# Cer 16:1;O2/18:1

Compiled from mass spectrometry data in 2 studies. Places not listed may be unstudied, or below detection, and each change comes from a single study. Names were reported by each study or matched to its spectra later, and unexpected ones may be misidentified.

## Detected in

  bone (Homo sapiens) | 1 study
  U2OS cells (Homo sapiens) | 1 study

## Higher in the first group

  dimerizer (4 h) vs untreated — human U2OS osteosarcoma cells expressing Dmr-PERK — 1.5x (n=3)
  dimerizer (8 h) vs untreated — human U2OS osteosarcoma cells expressing Dmr-PERK — 1.8x (n=3)
  dimerizer (24 h) vs untreated — human U2OS osteosarcoma cells expressing Dmr-PERK — 1.9x (n=3)